Small ribosomal subunit protein mS25 (mRpS25) in Drosophila melanogaster

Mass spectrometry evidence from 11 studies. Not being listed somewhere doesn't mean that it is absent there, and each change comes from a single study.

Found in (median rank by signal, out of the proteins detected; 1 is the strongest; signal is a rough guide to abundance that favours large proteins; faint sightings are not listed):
* flight muscle  #870 of 2200 (1 study)
* testis  #2300 of 5700 (1 study)
* head  #2000 of 3600 (2 studies, 580 to 3400)
* whole body  #2600 of 4900 (2 studies, 1700 to 3600)
* prepupa  #4600 of 6900 (1 study)

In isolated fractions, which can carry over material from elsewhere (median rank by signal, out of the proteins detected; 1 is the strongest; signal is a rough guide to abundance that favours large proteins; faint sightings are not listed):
* L2-4 cells, final pellet  #880 of 3300 (1 study)
* L2-4 cells, membranes  #1100 of 3900 (1 study)

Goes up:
* dissected guts of adult female Drosophila melanogaster; P. entomophila infection (16 h) vs uninfected: 1.7-fold (n=5)
* whole third instar Drosophila melanogaster larvae; heterozygous atg2 mutation vs mtDNA mutator alone: 2.8-fold (n=4)
* whole third instar Drosophila melanogaster larvae; heterozygous dilp1 mutation vs mtDNA mutator alone: 2.6-fold (n=4)
* whole third instar Drosophila melanogaster larvae; heterozygous tim14 mutation vs mtDNA mutator alone: 3-fold (n=4)
* Drosophila S2R+ cells; Virilizer knockdown vs lacZ control knockdown: 1.6-fold (n=4)

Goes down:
* whole third instar Drosophila melanogaster larvae; POLγ exonuclease-deficient mtDNA mutator vs tamas wild-type control: 2.7-fold (n=4)

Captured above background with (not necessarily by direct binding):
* oligo-dT polyA+ RNA pull-downs from Drosophila S2 cells; UV crosslinked vs non-crosslinked: 7-fold (n=3)